# CD55 (Complement decay-accelerating factor), Homo sapiens (entries 1 to 234 of 703)

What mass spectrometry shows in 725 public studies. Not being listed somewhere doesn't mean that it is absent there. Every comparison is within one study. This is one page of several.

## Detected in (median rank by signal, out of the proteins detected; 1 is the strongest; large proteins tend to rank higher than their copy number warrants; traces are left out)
- urine  no. 99 of 730 (15 studies, middle half 62 to 120)
- blood  no. 220 of 3400 (1 study)
- uterine fluid  no. 190 of 2400 (1 study)
- amnion  no. 200 of 2100 (1 study)
- HPAF-II cells  no. 230 of 2700 (3 studies, 130 to 2000)
- Hs 766T cells  no. 230 of 2400 (2 studies, 200 to 250)
- blood outgrowth endothelial cells  no. 460 of 8300 (1 study)
- H441 cells  no. 460 of 7600 (3 studies, 310 to 1100)
- cardiac endothelial cells  no. 570 of 8400 (1 study)
- bronchoalveolar lavage fluid  no. 280 of 2000 (3 studies, 180 to 2000)
- placenta barrier model  no. 540 of 7000 (1 study)
- dermis  no. 280 of 1800 (2 studies, 270 to 280)
- lung endothelial cells  no. 610 of 8500 (1 study)
- ocular surface  no. 280 of 1600 (1 study)
- 3D intestinal model  no. 230 of 1100 (1 study)
- kidney endothelial cells  no. 650 of 8500 (1 study)
- tear fluid  no. 370 of 2700 (6 studies, 160 to 1700)
- infected red blood cells (Plasmodium falciparum with Homo sapiens)  no. 310 of 1900 (1 study)
- lung fibroblasts on scaffold  no. 140 of 390 (1 study)
- urinary bladder  no. 500 of 4600 (1 study)
- aortic valve  no. 470 of 3800 (1 study)
- liver endothelial cells  no. 700 of 8400 (1 study)
- 3D intestinal model (Homo sapiens with Entamoeba histolytica)  no. 280 of 1200 (1 study)
- AsPC-1 cells  no. 540 of 4000 (3 studies, 330 to 2800)
- brain endothelial cells  no. 800 of 8500 (1 study)
- cerebrospinal fluid  no. 280 of 1000 (16 studies, middle half 240 to 340)
- H4 neuroglioma cells  no. 530 of 3500 (1 study)
- sperm  no. 530 of 3300 (8 studies, middle half 500 to 640)
- synovial membrane  no. 780 of 7000 (1 study)
- endothelial colony forming cells  no. 870 of 8300 (1 study)
- pancreatic tumor stroma  no. 450 of 1900 (1 study)
- metastatic tumor  no. 480 of 2100 (1 study)
- maternal-fetal contact region  no. 380 of 1200 (1 study)
- carotid atherosclerotic plaque  no. 750 of 4400 (1 study)
- KM12SM cells  no. 920 of 6700 (1 study)
- temporal artery  no. 730 of 4200 (1 study)
- pancreatic tumor  no. 810 of 5100 (4 studies, 560 to 1000)
- KM12C cells  no. 970 of 6800 (1 study)
- lens capsule  no. 310 of 680 (2 studies, 300 to 320)
- AGS cells  no. 910 of 5300 (3 studies, 820 to 1200)
- amniotic fluid  no. 530 of 1700 (2 studies, 340 to 710)
- LM3 cells  no. 930 of 5300 (1 study)
- BxPC-3 cells  no. 620 of 2400 (1 study)
- skin mast cells  no. 730 of 2900 (1 study)
- mitral valve  no. 380 of 780 (1 study)
- gastric cancer cell lines  no. 1200 of 7500 (1 study)
- red blood cells  no. 300 of 490 (3 studies, 180 to 340)
- interventricular septum  no. 1000 of 5400 (1 study)
- cervical squamous cell carcinoma cells  no. 1100 of 6300 (1 study)
- skin  no. 840 of 3600 (8 studies, middle half 770 to 1400)
- saliva  no. 400 of 790 (5 studies, 210 to 620)
- colon organoids  no. 1200 of 6800 (1 study)
- ovarian carcinoma  no. 960 of 4400 (1 study)
- blood plasma  no. 440 of 930 (3 studies, 260 to 700)
- aortic endothelial cells  no. 1100 of 6100 (2 studies, 960 to 1300)
- aqueous humor  no. 450 of 940 (4 studies, 240 to 480)
- CFPAC-1 cells  no. 690 of 2200 (2 studies, 680 to 690)
- cartilage chondrocytes  no. 820 of 3100 (1 study)
- thrombus  no. 640 of 1800 (2 studies, 600 to 680)
- sweat  no. 470 of 920 (2 studies, 460 to 480)
- HUVEC  no. 1400 of 7500 (4 studies, 820 to 3300)
- pancreatic duct-like organoids  no. 970 of 3900 (1 study)
- A549-hACE2 cells (Homo sapiens with Severe acute respiratory syndrome coronavirus 2)  no. 1300 of 6700 (1 study)
- semen  no. 440 of 720 (1 study)
- A549-hACE2 cells  no. 1300 of 6700 (1 study)
- 3D bone model  no. 950 of 3300 (1 study)
- tumor  no. 1300 of 6200 (1 study)
- HFFF2 cells (Homo sapiens with Human betaherpesvirus 5)  no. 1400 of 6800 (1 study)
- KM12 cells  no. 1200 of 5500 (2 studies, 560 to 1900)
- vitreous humor  no. 420 of 640 (1 study)
- DAOY cells  no. 1400 of 7000 (1 study)
- lung  no. 990 of 3400 (9 studies, middle half 690 to 1100)
- meninges  no. 960 of 3100 (1 study)
- adipose tissue mast cells  no. 950 of 3000 (1 study)
- blood neutrophils  no. 1100 of 3900 (8 studies, middle half 760 to 1400)
- LPS141 cells  no. 1500 of 6600 (1 study)
- platelets  no. 1100 of 3500 (4 studies, 920 to 1200)
- perirhinal cortex  no. 1300 of 4900 (1 study)
- occipital artery  no. 1200 of 4200 (1 study)
- embryo  no. 630 of 1200 (1 study)
- SW48 cells  no. 1100 of 3400 (1 study)
- skeletal muscle fibers  no. 1100 of 3200 (1 study)
- internal thoracic artery endothelial cells  no. 1000 of 3000 (1 study)
- CA1 region of hippocampus  no. 1400 of 5300 (1 study)
- H1944 cells  no. 980 of 2700 (1 study)
- foreskin fibroblasts  no. 1600 of 7200 (1 study)
- CD8+ T cells  no. 1000 of 2900 (1 study)
- intestinal organoid monolayers (Homo sapiens with microbial community)  no. 1500 of 6300 (1 study)
- lymph node perfusate  no. 740 of 1500 (1 study)
- NP/inner annulus fibrosus  no. 610 of 990 (1 study)
- KM12L4a cells  no. 1500 of 5600 (1 study)
- sputum  no. 840 of 1800 (3 studies, 380 to 1700)
- appendix  no. 890 of 2000 (1 study)
- MFM223 and MDA-MB-231 cells  no. 1700 of 6900 (1 study)
- anus  no. 1000 of 2600 (1 study)
- triple-negative breast cancer cells  no. 960 of 2300 (1 study)
- lung adenocarcinoma cells  no. 1700 of 7100 (2 studies, 1400 to 2000)
- MDA-MB-231 cells  no. 1300 of 4000 (31 studies, middle half 810 to 1800)
- breast  no. 1700 of 6600 (2 studies, 1100 to 2200)
- Calu-3 cells  no. 1800 of 7400 (2 studies, 1700 to 1900)
- colon  no. 1400 of 4600 (4 studies, 750 to 2600)
- OECM-1 cells  no. 1700 of 6700 (1 study)
- SiHa cells (Homo sapiens with Human papillomavirus type 16)  no. 1300 of 3900 (1 study)
- gastric tumor stroma  no. 850 of 1500 (1 study)
- adrenal gland  no. 1700 of 6300 (3 studies, 1600 to 2100)
- entorhinal cortex  no. 1500 of 4800 (1 study)
- nasal epithelium ALI culture (Homo sapiens with Severe acute respiratory syndrome coronavirus 2)  no. 1400 of 4300 (1 study)
- olfactory mucosa  no. 1300 of 3300 (1 study)
- HCCLM3 cells  no. 1700 of 5800 (1 study)
- MEG-01 cells  no. 1900 of 7300 (2 studies, 460 to 3300)
- Caco-2 cells  no. 1600 of 5200 (3 studies, 1600 to 3300)
- SW1990 cells  no. 1900 of 7000 (1 study)
- liver metastasis  no. 1900 of 7000 (1 study)
- SNU-423 cells  no. 1900 of 6600 (1 study)
- blood platelets  no. 1000 of 1900 (3 studies, 860 to 1800)
- heart  no. 1500 of 4300 (2 studies, 1100 to 1900)
- skin organoid epidermis  no. 1900 of 7100 (1 study)
- Caco-2 cells (Homo sapiens with Severe acute respiratory syndrome coronavirus 2)  no. 1600 of 5100 (4 studies, 1600 to 1900)
- NCI-H292 cells  no. 1800 of 6000 (1 study)
- coronary artery endothelial cells  no. 1600 of 4700 (3 studies, 1300 to 1800)
- Calu-3 cells (Homo sapiens with Severe acute respiratory syndrome coronavirus 2)  no. 2000 of 7400 (3 studies, 1100 to 4100)
- HPAC cells  no. 1100 of 2200 (2 studies, 860 to 1400)
- alveolar type 2 epithelial cells  no. 1200 of 2600 (1 study)
- endothelial cells  no. 1600 of 4300 (1 study)
- DKFZ-BT40 cells  no. 1800 of 5600 (1 study)
- metastatic pancreatic ductal adenocarcinoma tumor  no. 2000 of 7000 (1 study)
- nasal epithelium ALI culture  no. 1600 of 4300 (1 study)
- articular chondrocytes  no. 2100 of 7200 (1 study)
- A549 cells (Homo sapiens with Severe acute respiratory syndrome coronavirus 2)  no. 1900 of 6000 (2 studies, 910 to 2900)
- right atrial appendage  no. 1500 of 3900 (1 study)
- left atrial appendage  no. 1200 of 2200 (1 study)
- kidney  no. 2000 of 6400 (1 study)
- Hs 578T cells  no. 1900 of 5800 (1 study)
- A549 cells (Homo sapiens with Influenza A virus)  no. 2300 of 8800 (2 studies, 2000 to 2700)
- prostate cancer cells  no. 1700 of 4500 (2 studies, 220 to 3100)
- EGI-1 cells  no. 1900 of 5800 (1 study)
- pancreatic tumor epithelium  no. 1400 of 3200 (1 study)
- melanoma  no. 2200 of 7300 (3 studies, 2000 to 3200)
- A375R cells  no. 1900 of 5600 (1 study)
- low-grade serous ovarian carcinoma cell lines  no. 1900 of 5500 (1 study)
- thyroid gland  no. 1600 of 4000 (1 study)
- femoral artery  no. 1600 of 3600 (1 study)
- hTERT RPE-1 cells  no. 2200 of 7100 (3 studies, 1500 to 3700)
- craniopharyngioma  no. 1600 of 3600 (1 study)
- MCF10A cells  no. 2200 of 7200 (5 studies, 1500 to 4400)
- LM2 cells  no. 2300 of 7400 (1 study)
- ovarian tumor  no. 2300 of 7300 (3 studies, 1800 to 2600)
- OCI-AML2 cells  no. 2100 of 6100 (1 study)
- midbrain organoids  no. 2100 of 6300 (1 study)
- PC-3 and PC-3M cells  no. 1400 of 2600 (1 study)
- PC-3 cells  no. 2300 of 6900 (7 studies, 270 to 3900)
- HT-29 cells  no. 2200 of 6800 (5 studies, 1300 to 5100)
- articular cartilage  no. 1700 of 3800 (2 studies, 370 to 3000)
- SeAx cells  no. 1600 of 3500 (1 study)
- BeWo b30 cells  no. 1700 of 4000 (1 study)
- tumor pericytes  no. 2100 of 5600 (1 study)
- epithelial cells  no. 1500 of 2900 (1 study)
- granulosa cells  no. 2100 of 5700 (1 study)
- lung tumor  no. 1900 of 4700 (5 studies, 520 to 2700)
- epidermis  no. 1200 of 1900 (1 study)
- A431 cells  no. 2500 of 8000 (2 studies, 1900 to 3100)
- olfactory bulb  no. 1600 of 3300 (1 study)
- pancreatic stellate cells  no. 1800 of 4200 (1 study)
- cerebral cortex  no. 2200 of 6200 (2 studies, 1700 to 2700)
- CD4+ T cells  no. 2500 of 7700 (2 studies, 2400 to 2500)
- fibroblasts  no. 2200 of 6000 (4 studies, 1900 to 3500)
- esophagus  no. 2200 of 5800 (3 studies, 1100 to 2600)
- Capan-2 cells  no. 2000 of 4900 (1 study)
- thyroid  no. 1400 of 2200 (1 study)
- HEL cells  no. 2100 of 5500 (1 study)
- kidney tubulointerstitium  no. 2400 of 6800 (1 study)
- pancreatic stroma  no. 2100 of 5300 (1 study)
- bone marrow plasma cells  no. 2000 of 4900 (2 studies, 1600 to 2500)
- A375 cells  no. 2300 of 6200 (10 studies, middle half 2100 to 2900)
- H226 cells  no. 1600 of 3100 (1 study)
- Flp-In T-REx 293 cells  no. 2700 of 8300 (1 study)
- NCI-H1568 cells  no. 2500 of 7200 (1 study)
- blastocyst  no. 2300 of 5800 (1 study)
- Ewing sarcoma cells  no. 2600 of 7300 (1 study)
- exocrine pancreas parenchyma  no. 2300 of 5900 (1 study)
- RPMI 8226 cells  no. 2100 of 4900 (1 study)
- trophectoderm-like cells  no. 2800 of 8600 (1 study)
- carotid artery  no. 1400 of 2200 (1 study)
- C-28/I2 cells  no. 1900 of 3800 (1 study)
- HFFF-TERT fibroblasts (Homo sapiens with Human betaherpesvirus 5)  no. 2500 of 7000 (2 studies, 2200 to 2800)
- pericytes (Homo sapiens with Severe acute respiratory syndrome coronavirus 2)  no. 2400 of 6500 (1 study)
- OE33 cells  no. 2200 of 5500 (1 study)
- SU.86.86 cells  no. 2700 of 7900 (1 study)
- neutrophils  no. 1600 of 2900 (5 studies, 480 to 2500)
- pericytes (Homo sapiens with Human immunodeficiency virus 1 with Severe acute respiratory syndrome coronavirus 2)  no. 2500 of 6500 (1 study)
- ARPE-19 cells  no. 2500 of 6600 (2 studies, 1900 to 3100)
- imBMEP-A cells  no. 1800 of 3500 (1 study)
- myocardium  no. 2400 of 6000 (1 study)
- stratum corneum  no. 1800 of 3500 (1 study)
- SUM159PT cells  no. 2400 of 6000 (4 studies, 1300 to 3500)
- intermediate monocytes  no. 2000 of 4100 (1 study)
- SCaBER cells  no. 2300 of 5400 (1 study)
- AML blasts  no. 2400 of 5800 (2 studies, 1700 to 3100)
- ovary  no. 1900 of 3600 (2 studies, 700 to 3100)
- NCI-H1975 cells  no. 2800 of 7900 (1 study)
- KGN cells  no. 2000 of 4100 (1 study)
- retinal pigment epithelium  no. 2700 of 7100 (1 study)
- valve interstitial cells  no. 2800 of 7600 (1 study)
- HT-1080 cells  no. 3000 of 8500 (2 studies, 2600 to 3400)
- colon mucosa  no. 2200 of 4600 (2 studies, 1900 to 2500)
- epithelium overlying fibroblastic foci  no. 1600 of 2500 (1 study)
- iPSC-derived endothelial cells  no. 2600 of 6700 (1 study)
- colorectal tumor  no. 2000 of 4000 (5 studies, 1200 to 2700)
- 1BR3-hTERT cells  no. 2800 of 7400 (1 study)
- mesenchymal stem cells  no. 2600 of 6300 (1 study)
- umbilical vein endothelial cells  no. 2500 of 5900 (3 studies, 790 to 3100)
- MCF-7 cells  no. 2700 of 6600 (14 studies, middle half 2000 to 3500)
- TT cells  no. 3000 of 8100 (1 study)
- pancreatic cancer cell lines  no. 2000 of 3500 (1 study)
- monocytes (Homo sapiens with Zika virus)  no. 1800 of 2800 (1 study)
- KYSE-270 cells  no. 3000 of 8300 (1 study)
- JJN-3 cells  no. 3100 of 8400 (1 study)
- activated CD4+ T cells  no. 2000 of 3400 (1 study)
- pancreatic neuroendocrine neoplasm  no. 2800 of 7000 (1 study)
- pancreatic ductal adenocarcinoma xenograft (Homo sapiens with Mus musculus)  no. 1800 of 2800 (1 study)
- placenta  no. 1700 of 2500 (1 study)
- skull bone marrow  no. 2200 of 4300 (1 study)
- cardiac organoids  no. 2100 of 3700 (1 study)
- A549 cells  no. 2800 of 6700 (16 studies, middle half 2200 to 3800)
- DKFZ-BT66 cells  no. 2600 of 5700 (1 study)
- astrocytes (Homo sapiens with Severe acute respiratory syndrome coronavirus 2)  no. 2500 of 5600 (1 study)
- UT-7 cells  no. 2600 of 5900 (1 study)
- HEL92.1.7 cells  no. 2600 of 5800 (1 study)
- mesangial cells  no. 2800 of 6800 (1 study)
- vertebra  no. 2600 of 5700 (1 study)
- PANC-1 cells  no. 3100 of 8200 (2 studies, 2800 to 3500)
- brainstem  no. 2200 of 4000 (1 study)
- fibroblasts (Homo sapiens with human cytomegalovirus)  no. 2800 of 6600 (1 study)
- dermal microvascular endothelial cells  no. 2800 of 6500 (1 study)